Caenorhabditis elegans suca-1 Succinate--CoA ligase [ADP-forming] subunit beta, mitochondrial

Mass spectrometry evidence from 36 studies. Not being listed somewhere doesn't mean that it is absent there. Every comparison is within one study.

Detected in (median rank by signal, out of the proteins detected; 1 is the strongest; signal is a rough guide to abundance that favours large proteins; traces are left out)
* dauer larva  #47 of 3100 (1 study)
* larva  #82 of 3300 (1 study)
* gravid adult  #150 of 3400 (1 study)
* whole body (Caenorhabditis elegans with Salmonella enterica)  #62 of 320 (1 study)
* whole animal  #240 of 4300 (5 studies, 110 to 310)
* young adult  #210 of 3000 (4 studies, 160 to 400)
* L4 larva  #240 of 3800 (2 studies, 200 to 290)
* intestine  #180 of 2100 (1 study)
* whole organism  #290 of 3800 (7 studies, 260 to 470)
* whole body  #320 of 4700 (11 studies, middle half 210 to 340)
* adult worm  #360 of 2100 (1 study)
* whole worm  #400 of 1400 (1 study)
* embryo  #590 of 1900 (1 study)
* gonad  #720 of 2500 (1 study)

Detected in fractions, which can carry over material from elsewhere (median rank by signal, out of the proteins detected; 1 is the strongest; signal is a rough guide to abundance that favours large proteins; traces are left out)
* whole-animal lysate, insoluble fraction  #120 of 2700 (1 study)
* whole animal, insoluble fraction  #180 of 3900 (1 study)
* L4 larva, mitochondria  #260 of 5900 (1 study)
* whole-animal lysate, soluble fraction  #350 of 4000 (1 study)
* whole animal, polysomes  #380 of 2900 (1 study)

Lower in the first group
* day 5 vs day 1 of adulthood, wild type [whole adult C. elegans worms]: 2.4-fold (n=4)
* day 15 vs day 1 of adulthood, wild type [whole adult C. elegans worms]: 2.5-fold (n=4)

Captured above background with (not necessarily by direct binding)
* GFP-SNA-1 anti-GFP pull-down vs control beads [immunoprecipitates from embryonic extract of Caenorhabditis elegans expressing GFP-tagged SNA-1]: quantified only in SNA-1 pull-down (n=3)

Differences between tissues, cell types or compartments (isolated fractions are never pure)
* gonad vs intestine, single-worm tissue [Caenorhabditis elegans]: 8.4-fold lower (n=6)
* gonad vs intestine, tissue pooled from five worms [Caenorhabditis elegans]: 14-fold lower (n=4)
* gonad vs intestine [Caenorhabditis elegans]: 17-fold lower (n=3)